**PC O-14:1_22:5**

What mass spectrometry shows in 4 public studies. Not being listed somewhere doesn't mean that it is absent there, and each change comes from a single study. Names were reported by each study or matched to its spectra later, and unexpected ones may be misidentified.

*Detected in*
skeletal muscle (Danio rerio)  1 study
HCT116 spheroids (Homo sapiens)  1 study
HT-29 spheroids (Homo sapiens)  1 study
blood (Homo sapiens)  1 study
bone marrow-derived macrophages (Mus musculus)  1 study

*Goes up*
cerulenin (IC50, 48 h) vs control, in human HCT 116 colorectal cancer spheroids: 3.8-fold (n=5)